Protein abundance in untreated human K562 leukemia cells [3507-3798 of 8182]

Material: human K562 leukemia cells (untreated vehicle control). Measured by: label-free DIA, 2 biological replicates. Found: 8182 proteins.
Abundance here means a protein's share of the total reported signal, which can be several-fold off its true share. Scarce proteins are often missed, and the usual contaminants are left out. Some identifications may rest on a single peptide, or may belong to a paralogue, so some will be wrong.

| gene name | protein | amount (ppm) |
| --- | --- | --- |
| CNOT2 | CCR4-NOT transcription complex subunit 2 | 38 |
| CHML | Rab proteins geranylgeranyltransferase component A 2 | 38 |
| MAD1L1 | Mitotic spindle assembly checkpoint protein MAD1 | 38 |
| QSER1 | Glutamine and serine-rich protein 1 | 38 |
| KDM5C | Lysine-specific demethylase 5C | 38 |
| APOOL | MICOS complex subunit MIC27 | 38 |
| DHX34 | Probable ATP-dependent RNA helicase DHX34 | 38 |
| ZNF57 | Zinc finger protein 57 | 38 |
| ATAD1 | Outer mitochondrial transmembrane helix translocase | 38 |
| SCYL3 | Protein-associating with the carboxyl-terminal domain of ezrin | 38 |
| NDUFS3 | NADH dehydrogenase [ubiquinone] iron-sulfur protein 3, mitochondrial | 38 |
| NACC1 | Nucleus accumbens-associated protein 1 | 38 |
| YTHDC2 | 3'-5' RNA helicase YTHDC2 | 38 |
| ZNF281 | Zinc finger protein 281 | 38 |
| NEK9 | Serine/threonine-protein kinase Nek9 | 38 |
| PPP4R2 | Serine/threonine-protein phosphatase 4 regulatory subunit 2 | 38 |
| EEFSEC | Selenocysteine-specific elongation factor | 38 |
| DCAF11 | DDB1- and CUL4-associated factor 11 | 38 |
| CNN1 | Calponin-1 | 38 |
| ANKFY1 | Rabankyrin-5 | 38 |
| GALNT5 | Polypeptide N-acetylgalactosaminyltransferase 5 | 38 |
| BABAM1 | BRISC and BRCA1-A complex member 1 | 38 |
| HLCS | Biotin--protein ligase | 38 |
| CTU2 | Cytoplasmic tRNA 2-thiolation protein 2 | 38 |
| RABEPK | Rab9 effector protein with kelch motifs | 38 |
| ARK2N | Protein ARK2N | 38 |
| CAMK2G | Calcium/calmodulin-dependent protein kinase type II subunit gamma | 38 |
| TDP2 | Tyrosyl-DNA phosphodiesterase 2 | 38 |
| DYSF | Dysferlin | 38 |
| CBFB | Core-binding factor subunit beta | 38 |
| MTCH1 | Mitochondrial carrier homolog 1 | 38 |
| DNAJC6 | Auxilin | 38 |
| IWS1 | Protein IWS1 homolog | 37 |
| RERE | Arginine-glutamic acid dipeptide repeats protein | 37 |
| PLXNB2 | Plexin-B2 | 37 |
| ACBD6 | Acyl-CoA-binding domain-containing protein 6 | 37 |
| SNRPF | Small nuclear ribonucleoprotein F | 37 |
| RMND1 | Required for meiotic nuclear division protein 1 homolog | 37 |
| NHLRC2 | NHL repeat-containing protein 2 | 37 |
| CCDC25 | Coiled-coil domain-containing protein 25 | 37 |
| POGLUT2 | Protein O-glucosyltransferase 2 | 37 |
| KIF1C | Kinesin-like protein KIF1C | 37 |
| NDUFB6 | NADH dehydrogenase [ubiquinone] 1 beta subcomplex subunit 6 | 37 |
| HDDC2 | 5'-deoxynucleotidase HDDC2 | 37 |
| UROD | Uroporphyrinogen decarboxylase | 37 |
| MRPL37 | Large ribosomal subunit protein mL37 | 37 |
| ANKRD13A | Ankyrin repeat domain-containing protein 13A | 37 |
| INPP5B | Type II inositol 1,4,5-trisphosphate 5-phosphatase | 37 |
| PPP4C | Serine/threonine-protein phosphatase 4 catalytic subunit | 37 |
| GABPA | GA-binding protein alpha chain | 37 |
| SEPHS1 | Selenide, water dikinase 1 | 37 |
| MEAF6 | Chromatin modification-related protein MEAF6 | 37 |
| PON2 | Serum paraoxonase/arylesterase 2 | 37 |
| DCTN4 | Dynactin subunit 4 | 37 |
| PPM1E | Protein phosphatase 1E | 37 |
| FAM120B | Constitutive coactivator of peroxisome proliferator-activated receptor gamma | 37 |
| SUN1 | SUN domain-containing protein 1 | 37 |
| ACAA1 | 3-ketoacyl-CoA thiolase, peroxisomal | 37 |
| TEX264 | Testis-expressed protein 264 | 37 |
| ECHS1 | Enoyl-CoA hydratase, mitochondrial | 37 |
| TBRG4 | FAST kinase domain-containing protein 4 | 37 |
| CCNB1 | G2/mitotic-specific cyclin-B1 | 37 |
| IMPDH1 | Inosine-5'-monophosphate dehydrogenase 1 | 37 |
| PTGS1 | Prostaglandin G/H synthase 1 | 37 |
| ARIH1 | E3 ubiquitin-protein ligase ARIH1 | 37 |
| MAP3K4 | Mitogen-activated protein kinase kinase kinase 4 | 37 |
| PRPF39 | Pre-mRNA-processing factor 39 | 37 |
| ZNF646 | Zinc finger protein 646 | 37 |
| VPS37C | Vacuolar protein sorting-associated protein 37C | 37 |
| KIN | DNA/RNA-binding protein KIN17 | 37 |
| MTMR12 | Myotubularin-related protein 12 | 37 |
| TCEAL8 | Transcription elongation factor A protein-like 8 | 37 |
| FAAP100 | Fanconi anemia core complex-associated protein 100 | 37 |
| MAST4 | Microtubule-associated serine/threonine-protein kinase 4 | 37 |
| GATAD2B | Transcriptional repressor p66-beta | 37 |
| KLF3 | Krueppel-like factor 3 | 37 |
| NUP58 | Nucleoporin p58/p45 | 37 |
| DHCR7 | 7-dehydrocholesterol reductase | 37 |
| NDRG1 | Protein NDRG1 | 36 |
| MSH3 | DNA mismatch repair protein Msh3 | 36 |
| CHAF1A | Chromatin assembly factor 1 subunit A | 36 |
| FAM118B | Protein FAM118B | 36 |
| WDR74 | WD repeat-containing protein 74 | 36 |
| EHBP1 | EH domain-binding protein 1 | 36 |
| UTP25 | U3 small nucleolar RNA-associated protein 25 homolog | 36 |
| CWC25 | Pre-mRNA-splicing factor CWC25 homolog | 36 |
| HEATR5B | HEAT repeat-containing protein 5B | 36 |
| RREB1 | Ras-responsive element-binding protein 1 | 36 |
| SSBP3 | Single-stranded DNA-binding protein 3 | 36 |
| MRM1 | rRNA methyltransferase 1, mitochondrial | 36 |
| NSD1 | Histone-lysine N-methyltransferase, H3 lysine-36 specific | 36 |
| STRN4 | Striatin-4 | 36 |
| MYBL2 | Myb-related protein B | 36 |
| FBXW11 | F-box/WD repeat-containing protein 11 | 36 |
| MALSU1 | Mitochondrial assembly of ribosomal large subunit protein 1 | 36 |
| USP11 | Ubiquitin carboxyl-terminal hydrolase 11 | 36 |
| MRPL27 | Large ribosomal subunit protein bL27m | 36 |
| CKAP2 | Cytoskeleton-associated protein 2 | 36 |
| WDR33 | pre-mRNA 3' end processing protein WDR33 | 36 |
| TADA3 | Transcriptional adapter 3 | 36 |
| NFYA | Nuclear transcription factor Y subunit alpha | 36 |
| NMNAT1 | Nicotinamide/nicotinic acid mononucleotide adenylyltransferase 1 | 36 |
| CENPE | Centromere-associated protein E | 36 |
| ARL8B | ADP-ribosylation factor-like protein 8B | 36 |
| TGFBRAP1 | Transforming growth factor-beta receptor-associated protein 1 | 36 |
| AKT2 | RAC-beta serine/threonine-protein kinase | 36 |
| RBCK1 | RanBP-type and C3HC4-type zinc finger-containing protein 1 | 36 |
| NIPSNAP1 | Protein NipSnap homolog 1 | 36 |
| PREB | Guanine nucleotide-exchange factor SEC12 | 36 |
| ABCB6 | ATP-binding cassette sub-family B member 6 | 36 |
| EOGT | EGF domain-specific O-linked N-acetylglucosamine transferase | 36 |
| SLC38A5 | Sodium-coupled neutral amino acid transporter 5 | 36 |
| AKR1A1 | Aldo-keto reductase family 1 member A1 | 36 |
| UFSP2 | Ufm1-specific protease 2 | 36 |
| MIB1 | E3 ubiquitin-protein ligase MIB1 | 36 |
| SIPA1L3 | Signal-induced proliferation-associated 1-like protein 3 | 36 |
| TRMU | Mitochondrial tRNA-specific 2-thiouridylase 1 | 36 |
| GNA11 | Guanine nucleotide-binding protein subunit alpha-11 | 36 |
| MCU | Calcium uniporter protein, mitochondrial | 36 |
| MYL4 | Myosin light chain 4 | 36 |
| RP2 | Protein XRP2 | 36 |
| CDCA8 | Borealin | 36 |
| ATG12 | Ubiquitin-like protein ATG12 | 36 |
| SCAF1 | Splicing factor, arginine/serine-rich 19 | 36 |
| LINS1 | Protein Lines homolog 1 | 35 |
| ZMYND8 | MYND-type zinc finger-containing chromatin reader ZMYND8 | 35 |
| MICU1 | Calcium uptake protein 1, mitochondrial | 35 |
| LRIF1 | Ligand-dependent nuclear receptor-interacting factor 1 | 35 |
| SETX | Probable helicase senataxin | 35 |
| DDX28 | Probable ATP-dependent RNA helicase DDX28 | 35 |
| RTF2 | Replication termination factor 2 | 35 |
| CIB1 | Calcium and integrin-binding protein 1 | 35 |
| SH3BGRL3 | SH3 domain-binding glutamic acid-rich-like protein 3 | 35 |
| KIF1A | Kinesin-like protein KIF1A | 35 |
| PLBD2 | Putative phospholipase B-like 2 | 35 |
| NSA2 | Ribosome biogenesis protein NSA2 homolog | 35 |
| HSP90AB4P | Putative heat shock protein HSP 90-beta 4 | 35 |
| CUX1 | Homeobox protein cut-like 1 | 35 |
| APC | Adenomatous polyposis coli protein | 35 |
| DCTD | Deoxycytidylate deaminase | 35 |
| MICAL3 | [F-actin]-monooxygenase MICAL3 | 35 |
| ADAT3 | Probable inactive tRNA-specific adenosine deaminase-like protein 3 | 35 |
| DENND1A | DENN domain-containing protein 1A | 35 |
| CUL3 | Cullin-3 | 35 |
| TTI1 | TELO2-interacting protein 1 homolog | 35 |
| SERPINF1 | Pigment epithelium-derived factor | 35 |
| RNF220 | E3 ubiquitin-protein ligase RNF220 | 35 |
| CFH | Complement factor H | 35 |
| NRBF2 | Nuclear receptor-binding factor 2 | 35 |
| BCL9 | B-cell CLL/lymphoma 9 protein | 35 |
| NAB1 | NGFI-A-binding protein 1 | 35 |
| CRIP2 | Cysteine-rich protein 2 | 35 |
| UBE2J2 | Ubiquitin-conjugating enzyme E2 J2 | 35 |
| MRPS5 | Small ribosomal subunit protein uS5m | 35 |
| XRCC4 | DNA repair protein XRCC4 | 35 |
| ZWILCH | Protein zwilch homolog | 35 |
| POFUT2 | GDP-fucose protein O-fucosyltransferase 2 | 35 |
| DHX8 | ATP-dependent RNA helicase DHX8 | 35 |
| CHMP3 | Charged multivesicular body protein 3 | 35 |
| BCL2L13 | Bcl-2-like protein 13 | 35 |
| OSTF1 | Osteoclast-stimulating factor 1 | 35 |
| CDCP1 | CUB domain-containing protein 1 | 35 |
| DCAF8 | DDB1- and CUL4-associated factor 8 | 35 |
| KSR1 | Kinase suppressor of Ras 1 | 35 |
| WDR70 | WD repeat-containing protein 70 | 35 |
| TATDN1 | Deoxyribonuclease TATDN1 | 35 |
| PIR | Pirin | 35 |
| ZNF845 | Zinc finger protein 845 | 35 |
| KLHL26 | Kelch-like protein 26 | 35 |
| ATF7 | Cyclic AMP-dependent transcription factor ATF-7 | 35 |
| GTF3C3 | General transcription factor 3C polypeptide 3 | 35 |
| ENPP3 | Ectonucleotide pyrophosphatase/phosphodiesterase family member 3 | 35 |
| TWSG1 | Twisted gastrulation protein homolog 1 | 35 |
| IKBKB | Inhibitor of nuclear factor kappa-B kinase subunit beta | 35 |
| RBM26 | RNA-binding protein 26 | 35 |
| IRF2BP1 | Interferon regulatory factor 2-binding protein 1 | 35 |
| NUDT9 | ADP-ribose pyrophosphatase, mitochondrial | 35 |
| ATXN3 | Ataxin-3 | 35 |
| NMI | N-myc-interactor | 35 |
| HDAC6 | Protein deacetylase HDAC6 | 35 |
| UBN1 | Ubinuclein-1 | 35 |
| TXNDC9 | Thioredoxin domain-containing protein 9 | 34 |
| KLC2 | Kinesin light chain 2 | 34 |
| CPNE7 | Copine-7 | 34 |
| CASP10 | Caspase-10 | 34 |
| ATP5PB | ATP synthase peripheral stalk subunit b, mitochondrial | 34 |
| SPDL1 | Protein Spindly | 34 |
| CLIP1 | CAP-Gly domain-containing linker protein 1 | 34 |
| ATG2B | Autophagy-related protein 2 homolog B | 34 |
| PAXIP1 | PAX-interacting protein 1 | 34 |
| SOS1 | Son of sevenless homolog 1 | 34 |
| TTC21B | Tetratricopeptide repeat protein 21B | 34 |
| VRK3 | Serine/threonine-protein kinase VRK3 | 34 |
| EMC8 | ER membrane protein complex subunit 8 | 34 |
| MRPS16 | Small ribosomal subunit protein bS16m | 34 |
| NCOA7 | Nuclear receptor coactivator 7 | 34 |
| L1RE1 | LINE-1 retrotransposable element ORF1 protein | 34 |
| WASH3P/WASH2P | Putative WAS protein family homolog 3 | 34 |
| ZNF408 | Zinc finger protein 408 | 34 |
| KIF20B | Kinesin-like protein KIF20B | 34 |
| DNAJB12 | DnaJ homolog subfamily B member 12 | 34 |
| ZNRF2 | E3 ubiquitin-protein ligase ZNRF2 | 34 |
| C16orf87 | UPF0547 protein C16orf87 | 34 |
| NUDT21 | Cleavage and polyadenylation specificity factor subunit 5 | 34 |
| PARG | Poly(ADP-ribose) glycohydrolase | 34 |
| PNPLA2 | Patatin-like phospholipase domain-containing protein 2 | 34 |
| SLC43A1 | Large neutral amino acids transporter small subunit 3 | 34 |
| BDP1 | Transcription factor TFIIIB component B'' homolog | 34 |
| NCK1 | SH2/SH3 adapter protein NCK1 | 34 |
| USP32 | Ubiquitin carboxyl-terminal hydrolase 32 | 34 |
| PIK3R4 | Phosphoinositide 3-kinase regulatory subunit 4 | 34 |
| LUC7L | Putative RNA-binding protein Luc7-like 1 | 34 |
| SIPA1L1 | Signal-induced proliferation-associated 1-like protein 1 | 34 |
| ZNF609 | Zinc finger protein 609 | 34 |
| CTCF | Transcriptional repressor CTCF | 34 |
| CEP44 | Centrosomal protein of 44 kDa | 34 |
| PRDX5 | Peroxiredoxin-5, mitochondrial | 34 |
| ANTXR2 | Anthrax toxin receptor 2 | 34 |
| PRKD2 | Serine/threonine-protein kinase D2 | 34 |
| LENG1 | Leukocyte receptor cluster member 1 | 34 |
| TXNDC15 | Thioredoxin domain-containing protein 15 | 34 |
| FDX1 | Adrenodoxin, mitochondrial | 34 |
| SEL1L | Protein sel-1 homolog 1 | 34 |
| ORC4 | Origin recognition complex subunit 4 | 34 |
| NSUN6 | tRNA (cytosine(72)-C(5))-methyltransferase NSUN6 | 34 |
| KIAA0319L | Dyslexia-associated protein KIAA0319-like protein | 34 |
| TPCN1 | Two pore channel protein 1 | 34 |
| NIN | Ninein | 33 |
| ARHGAP12 | Rho GTPase-activating protein 12 | 33 |
| RBL1 | Retinoblastoma-like protein 1 | 33 |
| CEP78 | Centrosomal protein of 78 kDa | 33 |
| CMTR1 | Cap-specific mRNA (nucleoside-2'-O-)-methyltransferase 1 | 33 |
| SGTB | Small glutamine-rich tetratricopeptide repeat-containing protein beta | 33 |
| OTUD5 | OTU domain-containing protein 5 | 33 |
| PDK1 | [Pyruvate dehydrogenase (acetyl-transferring)] kinase isozyme 1, mitochondrial | 33 |
| MRPL41 | Large ribosomal subunit protein mL41 | 33 |
| NAT1 | Arylamine N-acetyltransferase 1 | 33 |
| NDUFAF1 | Complex I intermediate-associated protein 30, mitochondrial | 33 |
| KLHL18 | Kelch-like protein 18 | 33 |
| LCP1 | Plastin-2 | 33 |
| BECN1 | Beclin-1 | 33 |
| POLR3E | DNA-directed RNA polymerase III subunit RPC5 | 33 |
| IDH3B | Isocitrate dehydrogenase [NAD] subunit beta, mitochondrial | 33 |
| SGPL1 | Sphingosine-1-phosphate lyase 1 | 33 |
| PUS3 | tRNA pseudouridine(38/39) synthase | 33 |
| CCDC117 | Coiled-coil domain-containing protein 117 | 33 |
| PEX19 | Peroxisomal biogenesis factor 19 | 33 |
| STEAP3 | Metalloreductase STEAP3 | 33 |
| MRPL24 | Large ribosomal subunit protein uL24m | 33 |
| SENP6 | Sentrin-specific protease 6 | 33 |
| SLC12A6 | Solute carrier family 12 member 6 | 33 |
| NTAQ1 | Protein N-terminal glutamine amidohydrolase | 33 |
| KAT6B | Histone acetyltransferase KAT6B | 33 |
| GEMIN2 | Gem-associated protein 2 | 33 |
| CHMP2A | Charged multivesicular body protein 2a | 33 |
| PPP6R1 | Serine/threonine-protein phosphatase 6 regulatory subunit 1 | 33 |
| EXOC7 | Exocyst complex component 7 | 33 |
| SIRT1 | NAD-dependent protein deacetylase sirtuin-1 | 33 |
| ADNP2 | Activity-dependent neuroprotector homeobox protein 2 | 33 |
| KIF21A | Kinesin-like protein KIF21A | 33 |
| PSPH | Phosphoserine phosphatase | 33 |
| UBE2B | Ubiquitin-conjugating enzyme E2 B | 33 |
| MFN2 | Mitofusin-2 | 33 |
| GGPS1 | Geranylgeranyl pyrophosphate synthase | 33 |
| CCDC12 | Coiled-coil domain-containing protein 12 | 33 |
| CELF1 | CUGBP Elav-like family member 1 | 33 |
| CD55 | Complement decay-accelerating factor | 33 |
| KDM5A | Lysine-specific demethylase 5A | 33 |
| YJU2B | Probable splicing factor YJU2B | 33 |
| TOPORS | E3 ubiquitin-protein ligase Topors | 33 |
| KCTD3 | BTB/POZ domain-containing protein KCTD3 | 33 |
| ABCC5 | ATP-binding cassette sub-family C member 5 | 33 |
| MDM1 | Nuclear protein MDM1 | 33 |
| DHCR24 | Delta(24)-sterol reductase | 33 |
| CDC25C | M-phase inducer phosphatase 3 | 33 |
| RPL11 | Large ribosomal subunit protein uL5 | 33 |
| FBXO30 | F-box only protein 30 | 33 |
| NOP53 | Ribosome biogenesis protein NOP53 | 33 |
| HECTD4 | Probable E3 ubiquitin-protein ligase HECTD4 | 33 |
| CISD2 | CDGSH iron-sulfur domain-containing protein 2 | 33 |
| RABGGTA | Geranylgeranyl transferase type-2 subunit alpha | 33 |
| HPCAL1 | Hippocalcin-like protein 1 | 33 |
| TMED5 | Transmembrane emp24 domain-containing protein 5 | 33 |
| MAP3K7 | Mitogen-activated protein kinase kinase kinase 7 | 33 |
| MBD2 | Methyl-CpG-binding domain protein 2 | 33 |
| TIMMDC1 | Complex I assembly factor TIMMDC1, mitochondrial | 33 |
| CSNK1E | Casein kinase I isoform epsilon | 33 |
| REEP3 | Receptor expression-enhancing protein 3 | 33 |
| PWP1 | Periodic tryptophan protein 1 homolog | 33 |
| RPIA | Ribose-5-phosphate isomerase | 33 |
| CHMP7 | Charged multivesicular body protein 7 | 32 |
| LYPLA1 | Acyl-protein thioesterase 1 | 32 |